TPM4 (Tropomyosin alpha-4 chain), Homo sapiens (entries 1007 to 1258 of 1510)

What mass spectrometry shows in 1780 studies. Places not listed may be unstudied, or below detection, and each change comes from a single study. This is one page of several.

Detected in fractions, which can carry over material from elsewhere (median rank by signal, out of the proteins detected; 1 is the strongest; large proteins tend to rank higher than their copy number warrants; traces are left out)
- LS1034 cells, culture medium  #200 of 5700 (1 study)
- skin, cellular extract  #100 of 1500 (1 study)
- A549 cells, early endosomes (Homo sapiens with Influenza A virus)  #230 of 7400 (1 study)
- LN-308 cells, culture medium  #87 of 1100 (1 study)
- MCF-7 cells, culture medium  #65 of 580 (1 study)
- virions (Human betaherpesvirus 5 with Homo sapiens)  #140 of 2800 (1 study)
- induced pluripotent stem cells, culture medium  #110 of 1600 (1 study)
- keratinocytes, integrin adhesion complexes  #100 of 1500 (1 study)
- platelet releasate, secreted proteins  #36 of 170 (1 study)
- RKO cells, culture medium  #130 of 2200 (1 study)
- MOLM-14 cells, extracellular vesicles  #150 of 2800 (1 study)
- BJ fibroblasts, protein aggregates  #110 of 1500 (1 study)
- A549 cells, cytosol  #41 of 210 (1 study)
- stomach, ultrafiltrate fraction (<10 kDa)  #58 of 410 (1 study)
- MDS-L cells, nucleus  #140 of 2400 (1 study)
- iPSC-derived astrocytes, culture medium  #160 of 3100 (1 study)
- lung fibroblasts, extracellular matrix  #87 of 850 (1 study)
- Huh7 cells, polysomes  #95 of 990 (1 study)
- H3255 cells, culture medium  #88 of 840 (1 study)
- bronchoalveolar lavage fluid, depleted of abundant proteins  #130 of 1700 (1 study)
- HIPEC cells, extracellular vesicles  #150 of 2200 (1 study)
- placenta, culture medium  #59 of 360 (1 study)
- endothelial cells, soluble fraction  #71 of 530 (1 study)
- A549 cells, late endosomes (Homo sapiens with Influenza A virus)  #270 of 7200 (1 study)
- RPE1 cells, DNA-protein cross-links  #150 of 2200 (1 study)
- fibroblasts, mitochondria-enriched membranes  #180 of 3100 (1 study)
- HCC4006 cells, culture medium  #97 of 850 (1 study)
- circulating angiogenic cells, culture medium  #110 of 1100 (1 study)
- adipose-derived mesenchymal stromal cells, culture medium  #100 of 870 (4 studies, 40 to 210)
- osteochondral explant culture medium, culture medium  #73 of 450 (1 study)
- colorectal cancer cell lines, culture medium  #220 of 4100 (1 study)
- SH-SY5Y cells, plasma membrane  #240 of 4600 (1 study)
- monocyte-derived macrophages, culture medium  #110 of 930 (1 study)
- adipose-derived stem cells, culture medium  #93 of 700 (1 study)
- Ewing sarcoma xenograft tumors, plasma membrane (Homo sapiens with Mus musculus)  #150 of 1800 (1 study)
- salivary pellicle, 3-min pellicle  #74 of 440 (1 study)
- MDA-MB-231 cells, membranes  #230 of 4300 (1 study)
- lung cancer cell lines, culture medium  #240 of 4100 (1 study)
- blood vessel organoids, secretome  #85 of 510 (1 study)
- glomerulus, extracellular matrix-enriched fraction  #120 of 1100 (1 study)
- HepG2 cells, culture medium  #130 of 1100 (1 study)
- seminal plasma, extracellular vesicles  #180 of 2200 (1 study)
- bronchial epithelial cells, apical secretome  #87 of 500 (1 study)
- Huh7 cells, polysomes (Homo sapiens with Zika virus)  #120 of 960 (1 study)
- HCC4011 cells, culture medium  #120 of 850 (1 study)
- Huh7 cells, polysomes (Homo sapiens with Poliovirus)  #120 of 990 (1 study)
- kidney machine perfusate, depleted of abundant proteins  #97 of 600 (1 study)
- vascular smooth muscle cells, extracellular vesicles  #190 of 2300 (2 studies, 160 to 220)
- HCC4018 cells, culture medium  #160 of 1500 (1 study)
- bone marrow, extracellular vesicles  #130 of 950 (1 study)
- breast, extracellular matrix  #95 of 540 (1 study)
- pancreatic ductal adenocarcinoma cells, secretome  #230 of 3100 (1 study)
- umbilical vein endothelial cells, mitochondria  #220 of 2900 (1 study)
- breast cancer bone metastatic cells, Dact1 condensates  #140 of 1100 (1 study)
- DiFi cells, supermeres  #140 of 1100 (2 studies)
- H1975 cells, culture medium  #130 of 920 (2 studies, 94 to 160)
- HEK293 cells, cytosol  #250 of 3500 (1 study)
- trophectoderm stem cells, cell surface  #140 of 1000 (1 study)
- AC16 cells, extracellular vesicles  #200 of 2000 (1 study)
- myotubes, culture medium  #220 of 2500 (1 study)
- primary NK cells, extracellular vesicles  #180 of 1700 (1 study)
- neuroblastoma xenograft, plasma membrane  #290 of 4300 (1 study)
- A549 cells, nucleus  #170 of 1500 (1 study)
- N/TERT keratinocytes, cell surface  #240 of 2800 (1 study)
- SK-N-BE(2)-C cells, plasma membrane  #320 of 4900 (1 study)
- fibroblasts, culture medium  #160 of 1200 (2 studies, 80 to 240)
- cerebral cortex, microvessels  #370 of 6100 (1 study)
- Jurkat cells, extracellular vesicles  #260 of 3100 (2 studies, 82 to 440)
- KM12L4a cells, culture medium  #250 of 2700 (1 study)
- brain microvascular endothelial cells, culture medium  #200 of 1700 (1 study)
- THP-1 macrophages, culture medium  #170 of 1200 (3 studies, 50 to 180)
- mesenchymal stromal cells, extracellular vesicles  #230 of 2200 (1 study)
- LAPC-4 cells, extracellular vesicles  #370 of 5600 (1 study)
- SK-N-AS cells, plasma membrane  #330 of 4400 (1 study)
- iPSC-derived cardiomyocytes, culture medium  #200 of 1500 (1 study)
- brain, total lysate  #170 of 1100 (1 study)
- dermis, salt-extractable matrix  #130 of 640 (1 study)
- CD4+ T cells, cell surface  #110 of 420 (1 study)
- MCF7 cells, cytosol  #150 of 810 (1 study)
- A549 cells, culture medium  #280 of 2900 (2 studies, 220 to 340)
- CD8+ T cells, extracellular vesicles  #130 of 580 (1 study)
- tumoroids, culture medium  #150 of 760 (1 study)
- PANC-1 cells, culture medium  #250 of 2200 (2 studies, 230 to 270)
- brain microvascular endothelial cells, extracellular vesicles  #250 of 2200 (2 studies, 85 to 420)
- aorta, anion exchange late peak  #190 of 1200 (1 study)
- liver, RIPA-soluble fraction  #260 of 2200 (1 study)
- SW480 cells, culture medium  #330 of 3700 (2 studies, 280 to 380)
- JEG-3 cells, extracellular vesicles  #220 of 1600 (1 study)
- JEG-3 cells, extracellular vesicles (Homo sapiens with Zika virus)  #220 of 1600 (1 study)
- MDA-MB-231 cells, extracellular vesicles  #250 of 1900 (5 studies, 180 to 290)
- blood plasma, depleted of abundant proteins  #200 of 1200 (8 studies, middle half 140 to 240)
- keratinocytes, culture medium  #210 of 1400 (2 studies, 140 to 280)
- MDA-MB-231 cells, nucleus  #390 of 4600 (1 study)
- RL95-2 cells, extracellular vesicles  #220 of 1400 (1 study)
- SUIT-2 cells, culture medium  #250 of 1900 (1 study)
- 16HBE14o- cells, microvesicles  #360 of 3800 (1 study)
- neuroblastoma tumoroids, culture medium  #210 of 1200 (1 study)
- MCF7 cells, membrane and organelle fraction  #250 of 1800 (1 study)
- H2228 cells, culture medium  #220 of 1300 (1 study)
- AsPC-1 cells, culture medium  #220 of 1300 (1 study)
- fetal cortex cerebroids, cellular CHAPS-soluble fraction  #310 of 2700 (1 study)
- DOK cells, migrasomes  #290 of 2300 (1 study)
- BEAS-2B cells, cytoplasm  #370 of 3800 (1 study)
- HAP1 cells, nucleus  #300 of 2400 (1 study)
- NB-EBC1 cells, plasma membrane  #430 of 5000 (1 study)
- SK-OV-3 cells, extracellular vesicles  #210 of 1200 (1 study)
- 16HBE14o- cells, extracellular vesicles  #220 of 1200 (1 study)
- CD4+ T cells, extracellular vesicles  #200 of 1000 (1 study)
- Caco-2 cells, culture medium  #300 of 2200 (1 study)
- lung scaffold, decellularized extracellular matrix  #140 of 480 (1 study)
- MIA PaCa-2 cells, culture medium  #330 of 2600 (2 studies, 270 to 390)
- liver, S9 fraction  #190 of 850 (1 study)
- cerebral cortex, synaptoneurosomes  #480 of 5400 (1 study)
- SW480 cells, extracellular vesicles  #270 of 1600 (2 studies, 78 to 460)
- neutrophils, cytosol  #260 of 1500 (1 study)
- aorta, whole extract  #240 of 1200 (1 study)
- H1650 cells, culture medium  #180 of 730 (1 study)
- MCF7 cells, nucleus  #210 of 980 (1 study)
- 16HBE14o- cells, microvesicles (Homo sapiens with Mycobacteroides abscessus)  #470 of 4500 (1 study)
- IMR-5 cells, plasma membrane  #480 of 4500 (1 study)
- retina, lysis buffer extract  #480 of 4400 (1 study)
- Brodmann area 39 cortex, sarkosyl-insoluble fraction  #250 of 1200 (1 study)
- placenta, extracellular matrix  #240 of 1100 (1 study)
- naive pluripotent stem cells, chromatin  #550 of 5600 (1 study)
- coronary artery endothelial cells, nucleus  #250 of 1200 (1 study)
- spinal cord, synaptoneurosomes  #550 of 5500 (1 study)
- brain white matter, myelin  #510 of 4600 (1 study)
- umbilical vein endothelial cells, mitochondria (Homo sapiens with Acinetobacter baumannii)  #380 of 2600 (1 study)
- U2OS cells, nucleus  #300 of 1600 (1 study)
- stomach, ultrafiltrate below 10 kDa  #310 of 1700 (1 study)
- HEK293 cells, culture medium  #270 of 1300 (1 study)
- TOM-1 cells, cell surface  #370 of 2300 (1 study)
- amniotic fluid, depleted of abundant proteins (Homo sapiens with Human cytomegalovirus)  #240 of 960 (1 study)
- pancreatic cancer cells, culture medium  #290 of 1300 (1 study)
- HCT116 cells, nucleus  #430 of 2900 (2 studies, 420 to 440)
- MRC-5 cells, membranes  #240 of 870 (1 study)
- SW1573 cells, culture medium  #250 of 970 (1 study)
- Man-13 embryonic stem cells, culture medium  #400 of 2300 (1 study)
- H1703 cells, culture medium  #270 of 1100 (1 study)
- glioma cells, extracellular vesicles  #270 of 980 (1 study)
- HCT116 cells, cytoplasm  #460 of 3000 (2 studies, 450 to 480)
- blood, depleted of abundant proteins  #280 of 1100 (1 study)
- OE21 cells, culture medium  #300 of 1200 (1 study)
- MCF-7 cells, extracellular vesicles  #420 of 2300 (2 studies, 100 to 740)
- HEK293 cells, nucleus  #300 of 1200 (1 study)
- MDA-MB-231 cells, culture medium  #480 of 3000 (1 study)
- NGP cells, plasma membrane  #660 of 5500 (1 study)
- BEAS-2B cells, nucleus  #540 of 3600 (1 study)
- frontal cortex, high-speed pellet  #300 of 1100 (1 study)
- Huh7 cells, cytoplasm  #700 of 5700 (1 study)
- lung, insoluble fraction  #360 of 1400 (1 study)
- pancreatic cancer cell lines, culture medium  #530 of 2900 (2 studies, 520 to 540)
- pancreatic cancer stem cells, culture medium  #370 of 1400 (1 study)
- HCT116 cells, membranes  #550 of 3100 (2 studies, 450 to 650)
- pancreatic stellate cells, cell surface  #420 of 1800 (1 study)
- MCF10A cells, extracellular vesicles  #450 of 2100 (1 study)
- HEK293T cells, microsomes  #800 of 6400 (1 study)
- HEK293T cells, mitochondria  #530 of 2800 (1 study)
- RPE-1 cells, cell-derived extracellular matrix  #350 of 1200 (1 study)
- white matter, extracellular vesicles  #600 of 3500 (1 study)
- Jurkat cells, nucleus  #440 of 1900 (1 study)
- liver, low-speed pellet  #620 of 3600 (1 study)
- LoVo cells, culture medium  #470 of 2100 (1 study)
- virions (Zaire ebolavirus with Homo sapiens)  #600 of 3300 (1 study)
- HUVEC, extracellular matrix deposit  #450 of 1700 (1 study)
- C91/PL cells, virions (Homo sapiens with Human T-lymphotropic virus 1)  #510 of 2100 (1 study)
- ascites, extracellular vesicles  #610 of 2900 (1 study)
- HT-29 cells, extracellular vesicles  #550 of 2300 (1 study)
- NCCIT cells, membranes  #670 of 3400 (1 study)
- plasma cells, cell surface  #700 of 3500 (1 study)
- trophectoderm stem cells, extracellular vesicles  #560 of 2300 (1 study)
- urine, extracellular vesicles  #500 of 1700 (1 study)
- kidney organoids, cellular fraction  #770 of 4100 (1 study)
- HT-29 cells, culture medium  #560 of 2200 (1 study)
- HCT116 cells, culture medium  #610 of 2500 (1 study)
- SEM cells, cell surface  #600 of 2400 (1 study)
- fibroblasts, nucleus  #1000 of 6600 (1 study)
- fibroblasts, nucleus (Homo sapiens with Murine respirovirus)  #1000 of 6600 (1 study)
- breast adipose tissue, extracellular vesicles  #620 of 2300 (1 study)
- HEK293 cells, mitochondria  #850 of 4200 (3 studies, 850 to 1000)
- HEK293T cells, lysosomes  #670 of 2600 (1 study)
- glomerulus, cellular fraction  #640 of 2300 (1 study)
- HEK293 cells, nucleoplasm  #840 of 4000 (1 study)
- SH-SY5Y cells, cell surface  #640 of 2300 (1 study)
- fibroblasts, organelles (Homo sapiens with Murine respirovirus)  #1100 of 6700 (1 study)
- COLO 205 cells, culture medium  #650 of 2200 (1 study)
- HEK293T cells, extracellular vesicles  #890 of 4200 (1 study)
- HEK293 cells, soluble fraction  #950 of 4300 (1 study)
- K562 cells, lysosomes  #940 of 3700 (1 study)
- K562 cells, NP-40-soluble fraction  #1200 of 5400 (1 study)
- pancreatic cancer cell lines, cell surface  #1000 of 3600 (1 study)
- IMR-90 cells, insoluble fraction  #1600 of 7300 (1 study)
- retina, RIPA buffer extract  #1400 of 4600 (1 study)
- angular gyrus, sarkosyl-insoluble fraction  #2000 of 7500 (1 study)

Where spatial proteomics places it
- cytosol  U2OS cells, HFFF2 cells, HEK293 cells, THP-1 cells, HaCaT cells, A549 cells
- cytoplasm  MRC-5 cells, fibroblasts

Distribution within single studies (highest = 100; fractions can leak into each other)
- central nervous system cancer cell lines 100, large intestine cancer cell lines 77, breast cancer cell lines 71, thyroid cancer cells 69, down to biliary tract cancer cell lines 24
- SUM149PT cells 100, MDA-MB-157 cells 91, HCC1143 cells 85, HCC1419 cells 82, down to T47D cells 31
- neural progenitor cells 100, induced pluripotent stem cells 80, cortical neurons 35
- hepatic stellate cells 100, liver sinusoidal endothelial cells 29, Kupffer cells 13, hepatocytes 1
- foreskin fibroblasts 100, embryoid bodies 45, induced pluripotent stem cells 32
- foreskin fibroblasts 100, embryoid bodies 57, embryonic stem cells 42
- foreskin fibroblasts 100, embryoid bodies 61, embryonic stem cells 46
- ECRF24 cells 100, Caki-2 cells 96, A-498 cells 70, Caki-1 cells 48, down to ACHN cells 14
- TOM-1 cells cell surface 100, SEM cells cell surface 55, SUP-B15 cells cell surface 42, REH cells cell surface 37, down to RS4;11 cells cell surface 14
- KG-1a cells 100, SET-2 cells 50, UT-7 cells 46, KG-1 cells 42, down to HL-60 cells 3
- RPMI-7951 cells 100, G-361 cells 60, SK-MEL-3 cells 40, SH-4 cells 28, down to A375 cells 25
- KYSE-270 cells 100, SU.86.86 cells 60, COR-L24 cells 49, TT cells 22
- MIA PaCa-2 cells 100, Hs 766T cells 95, PL45 cells 55, AsPC-1 cells 22
- foreskin fibroblasts 100, embryonic stem cells 24, 2102Ep cells 18
- fibroblastic foci 100, lung alveoli 47, mature scar 46
- cerebellar cortex 100, lateral ganglionic eminence 74, striatum 63, dorsal subventricular zone 61, down to cerebral cortex 36
- HFE cells 100, MKN cells 45, NUGC cells 31
- fractions of trophectoderm stem cells: whole 100, extracellular vesicles 20, nanovesicles 7
- SK-N-AS cells 100, CAL-33 cells 94, Jurkat cells 61, HEK293T cells 18
- skull 100, vertebra 81, pelvis 35
- stromal vascular fraction 100, white adipose tissue 92, adipocytes 15
- SNU-387 cells 100, SNU-182 cells 56, PH5CH hepatocytes 43, HLE cells 25, down to HuH-1 cells 7
- NCI-H1975 cells 100, NCI-H2030 cells 97, LPS141 cells 96, MCF7 cells 73, down to K562 cells 17
- cancer-associated fibroblasts culture medium 100, colorectal cancer cell lines culture medium 42, lung cancer cell lines culture medium 40, pancreatic cancer cell lines culture medium 22
- SW1990 cells 100, MIA PaCa-2 cells 72, HPAC cells 38, AsPC-1 cells 32, down to PANC-1 cells 18
- SNU-387 cells 100, SNU-182 cells 55, PH5CH cells 43, PH5CH-LTm cells 38, down to HuH-1 cells 7
- NCI-H1975 cells culture medium 100, NCI-H23 cells culture medium 97, NCI-H1437 cells culture medium 49
- SH-SY5Y cells 100, NLF cells 85, NBL-S cells 43
- pancreatic stellate cells 100, PANC-1 and stellate cell co-culture 49, PANC-1 cells 15
- pancreatic stellate cells 100, PANC-1 and stellate cell co-culture 26, PANC-1 cells 7
- KURAMOCHI cells 100, SK-OV-3 cells 86, OVSAHO cells 48, CaOV3 cells 36, down to JHOC-5 cells 4
- gastric tumor stroma 100, gastric tumor tissue immune cells 74, gastric tumor tissue 33
- fractions of neural stem cells: whole 100, cytosol 86, nucleus 49
- MOLM-16 cells 100, NOMO-1 cells 8, K562 cells 6
- fractions of HEK293T cells: microsomes 100, whole 71, REEP5-positive ER membrane vesicles 26
- fractions of HEK293T cells: microsomes 100, whole 85, SEC61b-positive ER membrane vesicles 14
- fractions of aorta: anion exchange early peak 100, anion exchange late peak 7, whole extract 6
- fractions of MDA-MB-231 cells: large extracellular vesicles 100, motile vesicles 38, blebbisomes 27, small extracellular vesicles 6

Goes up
- PeS-9 (4 µM, 48 h) vs DMSO vehicle [human 22Rv1 prostate cancer cells]: 3.1× (n=3)
- vemurafenib (24 h) vs untreated [human A375 melanoma cells]: 2× (n=3)
- doxycycline-induced EWSR1-FLI1 knockdown vs untreated [human A673 Ewing sarcoma cells with doxycycline-inducible EWSR1-FLI1 shRNA]: 1.7× (n=3)
- TGF-β1 (2 ng/ml, days 7-13) vs untreated, both at day 13 [primary human alveolar type 2 epithelial cells cultured in decellularized human lung slices (newly synthesized proteins)]: 2× (n=4)
- activated platelet-rich plasma vs platelet-poor plasma [blood plasma fractions of elderly patients after depletion of abundant proteins]: 64× (n=32)
- BT-549 triple-negative breast cancer cells vs non-tumorigenic MCF-10A cells [human BT-549 breast cancer cells vs human MCF-10A breast epithelial cells]: 1.8× (n=9)
- hESC-macrophage engraftment vs no macrophages, day 3 [engineered cardiac microtissues from human embryonic stem cell-derived cardiomyocytes and fibroblasts]: 1.8× (n=7)
- hESC-macrophage engraftment vs no macrophages, day 14 [engineered cardiac microtissues from human embryonic stem cell-derived cardiomyocytes and fibroblasts]: 3.2× (n=9)
- STBD1 siRNA knockdown vs control siRNA [human clear cell renal cell carcinoma (ccRCC) cell line cells]: 1.7× (n=3)
- subarachnoid hemorrhage vs control [cerebrospinal fluid from human patients]: 3× (n=4)
- primary colorectal cancer tumour vs normal colon tissue [formalin-fixed paraffin-embedded tissue from colorectal cancer patients]: 1.6× (n=16)
- colorectal cancer vs adenoma [colorectal carcinoma tissue vs colorectal adenoma tissue]: 2.4× (n=30)
- covalent PIN1 inhibitor CL41 vs DMSO [cultured human cells]: 1.5× (n=2)
- covalent PIN1 inhibitor CL71 vs DMSO [cultured human cells]: 1.3× (n=2)
- 3D bioreactor vs 2D plate culture, supermeres [conditioned medium of human DiFi colorectal cancer cells]: 2.6× (n=3)
- embryoid bodies vs iPSCs [embryoid bodies differentiated from human hi12 iPSCs vs human hi12 induced pluripotent stem cells]: 1.4× (n=3)
- embryoid body differentiation vs undifferentiated stem cells [embryoid bodies differentiated from human H9 embryonic stem cells vs human H9 embryonic stem cells]: 1.3× (n=3)
- embryoid body differentiation vs undifferentiated stem cells [embryoid bodies differentiated from human HS980 embryonic stem cells vs human HS980 embryonic stem cells]: 1.3× (n=3)